# NR2F6, Nuclear receptor subfamily 2 group F member 6 in Homo sapiens

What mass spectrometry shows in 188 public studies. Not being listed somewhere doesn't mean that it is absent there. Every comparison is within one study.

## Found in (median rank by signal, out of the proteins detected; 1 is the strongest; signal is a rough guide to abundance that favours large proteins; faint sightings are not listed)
  IMR-90 cells  no. 2200 of 8500 (1 study)
  trophectoderm-like cells  no. 2300 of 8600 (1 study)
  Ishikawa cells  no. 2100 of 5400 (2 studies)
  HCT-15 cells  no. 2300 of 5900 (2 studies, 1800 to 2800)
  intestinal organoid monolayers (Homo sapiens with microbial community)  no. 2400 of 6300 (1 study)
  embryoid bodies  no. 2600 of 7200 (1 study)
  MFM223 and MDA-MB-231 cells  no. 2600 of 6900 (1 study)
  WaGa cells (Homo sapiens with Merkel cell polyomavirus)  no. 2300 of 4200 (1 study)
  colon organoids  no. 3100 of 7500 (1 study)
  A2780 cells  no. 3100 of 7600 (2 studies, 2800 to 3500)
  SK-N-BE(2) cells  no. 3300 of 7600 (1 study)
  EGI-1 cells  no. 2900 of 5800 (1 study)
  SUM159PT cells  no. 3100 of 6400 (1 study)
  patient-derived tumoroids  no. 3200 of 6600 (1 study)
  foreskin fibroblasts  no. 3400 of 7200 (1 study)
  liver  no. 3200 of 6200 (2 studies, 2700 to 3600)
  OV231 cells  no. 3400 of 7200 (1 study)
  D283 Med cells  no. 4000 of 9600 (1 study)
  NCI-H1568 cells  no. 3500 of 7200 (1 study)
  PeTa cells  no. 2500 of 3700 (1 study)
  endometrium  no. 2700 of 4000 (1 study)
  iPSC-derived dopaminergic neurons  no. 4000 of 8800 (1 study)
  cardiac organoids  no. 3000 of 5000 (2 studies, 2000 to 4100)
  placenta barrier model  no. 3600 of 7000 (1 study)
  A375 cells  no. 3900 of 8000 (4 studies, 2900 to 5500)
  MIA PaCa-2 cells  no. 3700 of 7400 (2 studies, 3400 to 4100)
  T47D cells  no. 3500 of 6400 (2 studies, 2700 to 4400)
  A375R cells  no. 3300 of 5600 (1 study)
  lentoid bodies  no. 4100 of 8700 (1 study)
  KCNR cells  no. 4200 of 8700 (1 study)
  iPSC-derived cardiomyocytes  no. 4200 of 8800 (2 studies, 4000 to 4400)
  PSN1 cells  no. 4300 of 8900 (1 study)
  jejunal enteroids  no. 3700 of 6700 (1 study)
  Huh7 cells  no. 4100 of 7900 (6 studies, 3600 to 5300)
  HT-29 cells  no. 4200 of 8300 (4 studies, 1900 to 6000)
  induced neurons  no. 4400 of 8700 (2 studies, 4000 to 4800)
  iPSC-derived neurons  no. 3900 of 6900 (3 studies, 3900 to 4700)
  induced pluripotent stem cells  no. 4200 of 7800 (7 studies, 3200 to 5000)
  Huh7 cells (Homo sapiens with MERS coronavirus)  no. 3900 of 6900 (1 study)
  NT2-D1 cells  no. 3400 of 5000 (1 study)
  RKO cells  no. 4000 of 7000 (1 study)
  DLD-1 cells  no. 4500 of 8900 (3 studies, 4500 to 5300)
  MDA-MB-468 cells  no. 4500 of 8800 (2 studies, 4100 to 4800)
  QBI-293 cells  no. 4000 of 7000 (1 study)
  BT-474 cells  no. 3800 of 6100 (3 studies, 3100 to 4500)
  HepG2 cells  no. 4400 of 8200 (7 studies, 2800 to 6200)
  K029A cells  no. 3900 of 6300 (1 study)
  HAP1 cells  no. 4200 of 7200 (7 studies, 2700 to 4900)
  BT-20 cells  no. 4400 of 8100 (1 study)
  22Rv1 cells  no. 4000 of 6600 (2 studies, 3800 to 4200)
  jejunal enterocytes  no. 3900 of 6200 (1 study)
  proximal tubular epithelial cells  no. 4000 of 6400 (1 study)
  K562 cells  no. 4300 of 7300 (7 studies, 2700 to 5100)
  pancreatic cancer cells  no. 4300 of 7000 (2 studies, 3900 to 4700)
  HEK293 cells  no. 4600 of 8200 (8 studies, middle half 4200 to 4700)
  embryonic stem cells  no. 4400 of 7200 (3 studies, 3600 to 6200)
  Caco-2 cells  no. 4400 of 7400 (1 study)
  mesangial cells  no. 4300 of 6800 (1 study)
  KM12 cells  no. 4200 of 6700 (1 study)
  OV81.2 cells  no. 4400 of 7200 (1 study)
  ovarian tumor  no. 4700 of 8100 (2 studies, 4200 to 5200)
  prostate cancer organoids  no. 4400 of 7100 (1 study)
  transplanted colon organoids  no. 4300 of 6700 (1 study)
  Huh7 cells (Homo sapiens with Severe acute respiratory syndrome coronavirus 2)  no. 4600 of 7600 (1 study)
  GP2d cells  no. 4100 of 6200 (1 study)
  induced hepatocytes  no. 4000 of 5900 (1 study)
  OVCAR-3 cells  no. 4900 of 8700 (2 studies, 3600 to 6200)
  A431 cells  no. 4700 of 8000 (2 studies, 4600 to 4800)
  Huh7 cells (Homo sapiens with SARS coronavirus)  no. 4300 of 6500 (1 study)
  Caco-2 cells (Homo sapiens with Severe acute respiratory syndrome coronavirus 2)  no. 4600 of 7400 (1 study)
  iPSC-derived cardiac cells  no. 4400 of 6800 (1 study)
  NCI-H292 cells  no. 4100 of 6000 (1 study)
  NCI-H2030 cells  no. 4700 of 7900 (1 study)
  A549 cells (Homo sapiens with Simian adenovirus Y25 with Severe acute respiratory syndrome coronavirus 2)  no. 4300 of 6400 (1 study)
  SU.86.86 cells  no. 4800 of 7900 (1 study)
  SH-SY5Y cells  no. 5100 of 9000 (6 studies, 2400 to 6300)
  colon goblet cells  no. 4400 of 6800 (1 study)
  cancer-associated fibroblasts  no. 4300 of 6400 (1 study)
  SW1463 cells  no. 5000 of 8600 (1 study)
  iPSC-derived neuronal cells  no. 4800 of 7600 (1 study)
  MCF-7 cells  no. 4800 of 7800 (9 studies, middle half 3600 to 5200)
  COR-L24 cells  no. 5000 of 8500 (1 study)
  HCT116 cells  no. 5000 of 8500 (6 studies, 3000 to 5600)
  prostate cancer cells  no. 5400 of 9600 (1 study)
  LNCaP cells  no. 4500 of 6700 (3 studies, 4200 to 5300)
  enteroids  no. 4400 of 6300 (1 study)
  A549 cells  no. 4800 of 7400 (6 studies, 3200 to 5500)
  breast tumor  no. 4600 of 6700 (1 study)
  glioma stem cells  no. 4800 of 7000 (1 study)
  HEK293T cells  no. 5000 of 7800 (5 studies, 3100 to 6200)
  PANC-1 cells  no. 5200 of 8500 (2 studies, 4700 to 5800)
  cancer cell lines  no. 4700 of 6900 (2 studies, 4500 to 5000)
  mammary xenograft tumor (Homo sapiens with Mus musculus)  no. 5200 of 8100 (1 study)
  hESC-derived organoids  no. 4900 of 7200 (1 study)
  cultured cancer cells  no. 5300 of 8300 (1 study)
  LS180 cells  no. 6100 of 11000 (1 study)
  Flp-In 293 cells  no. 5200 of 7700 (1 study)
  293T cells  no. 5100 of 7600 (1 study)
  medulloblastoma  no. 5000 of 7200 (1 study)
  ARPE-19 cells  no. 5400 of 8300 (1 study)
  MDA-MB-231 cells  no. 5700 of 9300 (3 studies, 3400 to 5800)
  293T cells (Homo sapiens with Severe acute respiratory syndrome coronavirus 2)  no. 5200 of 7600 (1 study)
  HEK293 Flp-In cells  no. 5500 of 8400 (1 study)
  T-REx-293 cells  no. 5700 of 8900 (1 study)
  gastric cancer cell lines  no. 5200 of 7500 (1 study)
  TT cells  no. 5400 of 8100 (1 study)
  Flp-In T-REx 293 cells  no. 5500 of 8300 (1 study)
  1321N1 cells  no. 6500 of 11000 (1 study)
  SEM cells  no. 5600 of 8100 (1 study)
  HaCaT cells  no. 5900 of 9000 (2 studies, 5800 to 6100)
  NCI-H660 cells  no. 6200 of 9500 (1 study)
  HT-1080 cells  no. 6200 of 8900 (1 study)
  Merkel cell carcinoma xenograft tumor (Homo sapiens with Mus musculus)  no. 7200 of 11000 (1 study)

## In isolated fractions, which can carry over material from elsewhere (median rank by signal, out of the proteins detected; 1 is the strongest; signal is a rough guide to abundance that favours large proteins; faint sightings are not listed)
  HEK293F cells, nucleus  no. 1200 of 5100 (1 study)

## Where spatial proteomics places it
  nucleus  NCI-H2009 cells, HEK293 cells, iNeurons

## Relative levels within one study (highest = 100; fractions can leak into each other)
  biliary tract cancer cell lines 100, autonomic ganglia cancer cell lines 65, soft tissue cancer cell lines 61, urinary tract cancer cells 56, down to haematopoietic and lymphoid cancer cell lines 23
  HCC1187 cells 100, HCC70 cells 63, SK-BR-3 cells 61, HCC1954 cells 47, down to BT-549 cells 33
  HT-29 cells 100, induced pluripotent stem cells 51, RKO cells 34
  COG-LL-402h cells 100, SEM cells 77, P30-OHKUBO cells 76, 380 cells 62, down to COG-LL-317 cells 23
  induced pluripotent stem cells 100, iPSC-derived endothelial cells 31, HUVEC 20
  Huh7 cells 100, HepG2 cells 75, PLC/PRF/5 cells 74, SNU-182 cells 71, down to SNU-387 cells 4
  Huh7 cells 100, HepG2 cells 74, PLC/PRF/5 cells 73, SNU-182 cells 71, down to SNU-387 cells 4
  fractions of neural stem cells: nucleus 100, whole 35, cytosol 16

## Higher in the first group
  adrenocortical tumour vs normal adrenal tissue [adrenal gland tissue from children]: 1.6x (n=32)
  embryoid bodies vs iPSCs [embryoid bodies differentiated from human hi12 iPSCs vs human hi12 induced pluripotent stem cells]: 1.5x (n=3)
  embryoid body differentiation vs undifferentiated stem cells [embryoid bodies differentiated from human HS980 embryonic stem cells vs human HS980 embryonic stem cells]: 1.4x (n=3)
  induced hepatocytes vs iPSCs, both control [induced hepatocytes differentiated from human iPSCs in culture vs human induced pluripotent stem cells]: 1.6x (n=5)
  day 4 vs day 0 of neuronal differentiation [H9 human embryonic stem cells differentiating into induced neurons by NGN2 induction]: 1.9x (n=2)
  day 6 vs day 0 of neuronal differentiation [H9 human embryonic stem cells differentiating into induced neurons by NGN2 induction]: 2x (n=2)
  day 8 vs day 0 of neuronal differentiation [H9 human embryonic stem cells differentiating into induced neurons by NGN2 induction]: 1.9x (n=2)
  day 10 vs day 0 of neuronal differentiation [H9 human embryonic stem cells differentiating into induced neurons by NGN2 induction]: 2.5x (n=2)
  day 12 vs day 0 of neuronal differentiation [H9 human embryonic stem cells differentiating into induced neurons by NGN2 induction]: 2.3x (n=2)
  day 17 of differentiation vs day 0 [human induced pluripotent stem cells differentiated into keratinocytes in culture]: 1.7x (n=5)
  H1N1 (MOI 5, 5 days) vs mock infection [human iPSC-derived (KOLF2.1J) neurons differentiated for 21 days]: 1.5x (n=3)
  day 9 of differentiation vs day 0 iPSCs [human Ff-I01 iPSCs differentiated into hepatocyte-like cells in 2D culture]: 1.5x (n=3)
  day 11 of differentiation vs day 0 iPSCs [human Ff-I01 iPSCs differentiated into hepatocyte-like cells in 2D culture]: 2.1x (n=3)
  day 13 of differentiation vs day 0 iPSCs [human Ff-I01 iPSCs differentiated into hepatocyte-like cells in 2D culture]: 1.8x (n=3)
  chronic BRAF-inhibitor resistant vs parental, both DMSO-treated [human K029A melanoma cells]: 1.4x (n=3)
  long-term estrogen-deprived (LTED) vs parental, both serum-starved and unstimulated [human MCF7 breast cancer cells]: 1.8x (n=3)
  doxycycline-induced ZNF746 vs uninduced [human SH-SY5Y neuroblastoma cells with doxycycline-inducible ZNF746]: 1.7x (n=3)
  retinoic acid in 10% FBS for 6 days vs undifferentiated [human SH-SY5Y neuroblastoma cells]: 2.6x (n=3)
  reconditioning with whole blood vs decellularized [tissue-engineered human veins]: 1.8x (n=15)

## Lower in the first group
  CR-1-31-B (10 nM, 36 h) vs DMSO [human A375 melanoma cells]: 2.6x (n=4)
  CR-1-31-B (10 nM, 36 h) vs DMSO [BRAF-inhibitor-resistant human A375R melanoma cells selected with PLX4032]: 1.8x (n=4)
  TNFa-mix vs untreated [human Caco-2 cells]: 1.7x (n=6)
  covalent PIN1 inhibitor CL41 vs DMSO [cultured human cells]: 1.3x (n=2)
  FBL knockdown vs scrambled control, 48 h [cultured human cells]: 1.4x (n=3)
  FBL knockdown vs scrambled control, 96 h [cultured human cells]: 1.7x (n=3)
  5 µM FRB56 vs untreated [patient-derived GNS166 glioma stem cells cultured as adherent neural stem cell cultures]: 1.9x (n=4)
  CDDO-Me vs untreated [parental human NCI-H1299 lung adenocarcinoma cells]: 1.8x (n=3)
  CDDO-Me vs untreated, in uninduced ZNF746 line [human NCI-H1299 lung adenocarcinoma cells with doxycycline-inducible ZNF746]: 1.7x (n=3)
  CDDO-Me vs no CDDO-Me, with doxycycline-induced ZNF746 [human NCI-H1299 lung adenocarcinoma cells with doxycycline-inducible ZNF746]: 1.9x (n=3)
  doxycycline-induced SPG7 E409Q vs uninduced (DMSO) [human HEK cells with inducible His-tagged SPG7]: 1.7x (n=5)
  PNPLA3-I148M vs wild-type PNPLA3 [human Hep3B hepatoma cells with endogenous PNPLA3 (HiBiT-tagged)]: 1.5x (n=8)
  Zika virus infection vs mock, in empty-vector control cells [human Huh7.5 hepatoma cells transduced with lentivirus]: 2.4x (n=4)
  dengue virus 2 infection vs mock, in empty-vector control cells [human Huh7.5 hepatoma cells transduced with lentivirus]: 2.9x (n=5)
  Inflachromene (5 days) vs untreated [proliferative early-passage human IMR90 lung fibroblasts]: 1.8x (n=3)
  DMAG-17 (3 days) vs untreated [proliferative early-passage human IMR90 lung fibroblasts]: 2.6x (n=3)
  replicative senescence vs proliferative cells [human IMR90 lung fibroblasts]: 1.5x (n=4)
  iPSC-derived endothelial cells (day 21) vs undifferentiated iPSCs [human iPSC-derived endothelial cells vs human induced pluripotent stem cells]: 2.7x (n=3)
  passage 0 vs day 17 of differentiation [human induced pluripotent stem cells differentiated into keratinocytes in culture]: 1.6x (n=5)
  10 nM R1881 vs ethanol vehicle [human LNCaP cells grown in charcoal-stripped serum medium]: 1.7x (n=3)
  compound T (48 h) vs DMSO [human LNCaP cells]: 2.7x (n=3)
  compound T (48 h) vs DMSO [human NCI-H660 cells]: 1.7x (n=3)
  day 59 duct-like organoids vs day 13 pancreatic progenitors [pancreatic cells differentiated in vitro from human embryonic stem cell line HUES8]: 1.3x (n=3)
  5 uM brequinar (7 days) vs DMSO [human PaTu-8902 pancreatic cancer cells]: 1.6x (n=3)
  compound T (48 h) vs DMSO [human PC3 cells]: 1.6x (n=3)
  day 3 vs day 0 of neuronal induction, 2D culture [human ReNcell neural stem cells differentiated into neurons]: 1.7x (n=2)
  day 8 vs day 0 of neuronal induction, 2D culture [human ReNcell neural stem cells differentiated into neurons]: 2x (n=2)
  day 18 vs day 0 of neuronal induction, 2D culture [human ReNcell neural stem cells differentiated into neurons]: 1.9x (n=2)
  day 3 vs day 0 of neuronal induction, 3D culture [human ReNcell neural stem cells differentiated into neurons]: 1.8x (n=2); this study has 2 more such comparisons
  10 µM TBBPA vs DMSO (4 days) [in vitro differentiated human SGBS adipocytes]: 1.6x (n=4)
  10 µM TCBPA vs DMSO (8 days) [in vitro differentiated human SGBS adipocytes]: 2.1x (n=4)
  CDDO-Me vs no CDDO-Me, with doxycycline-induced ZNF746 [human SH-SY5Y neuroblastoma cells with doxycycline-inducible ZNF746]: 2x (n=3)
  differentiation for 10 days vs undifferentiated, wild type [human SH-SY5Y neuroblastoma cells]: 1.9x (n=3)
  temozolomide for 6 days vs untreated [human U251 glioblastoma cells under continuous temozolomide treatment]: 1.7x (n=5)
  temozolomide for 10 days vs untreated [human U251 glioblastoma cells under continuous temozolomide treatment]: 1.7x (n=5)
  etoposide-resistant WERI-ETOR vs parental WERI-RB1 [human WERI-RB1 retinoblastoma cells]: 2x (n=5)

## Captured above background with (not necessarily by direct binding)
  ATP5A pull-down vs mitochondrial-targeted control, empty vector, DMSO [streptavidin pull-downs of mitochondrial fractions from human cultured cells expressing TurboID (BF) fusions]: 2x (n=3)
  SH-SZT2 pull-down (starved) vs SH-GFP pull-down [anti-Strep pull-downs from human HEK293 Flp-In T-REx cells inducibly expressing SH-tagged bait]: quantified only in SZT2 starved (n=6)
  FLAG-STREP-Elongin-C/MYC-Elongin-B pull-down vs FLAG-STREP empty vector pull-down [anti-FLAG/STREP affinity purifications from human HEK293T cells]: quantified only in Elongin-C bait (n=3)

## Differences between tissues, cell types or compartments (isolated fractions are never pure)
  HCT116 vs HCT15 cells, both with BSA vehicle [Homo sapiens]: 2.1x lower (n=6)
  HepG2 cells vs PH5CH hepatocytes [Homo sapiens]: 1.5x higher (n=3)
  HT-29 cells vs iPSCs [Homo sapiens]: 1.9x higher (n=3)
  HUVECs vs iPSCs [Homo sapiens]: 5.1x lower (n=3)
  nucleus vs whole cell input [human neural stem cells]: 2.6x higher (n=4)
  nucleus vs cytosol [human neural stem cells]: 5.3x higher (n=4)
  RKO cells vs iPSCs [Homo sapiens]: 1.5x lower (n=3)

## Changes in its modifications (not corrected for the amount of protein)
  S34 phosphorylation (P10588): MRTX1257 (24 h) vs DMSO [human NCI-H358 lung cancer cells]: 1.6x higher (n=4)
  S34 phosphorylation (P10588): MRTX1257 (72 h) vs DMSO [human SW837 colorectal cancer cells]: 1.5x higher (n=4)
  S40 phosphorylation (P10588): hypoxia and glucose deprivation vs normoxia and glucose-replete [human 5637 bladder cancer cells]: quantified only in 5637 normoxia (n=3)
  S40 phosphorylation (P10588): MRTX1257 (24 h) vs DMSO [human NCI-H358 lung cancer cells]: 1.6x higher (n=4)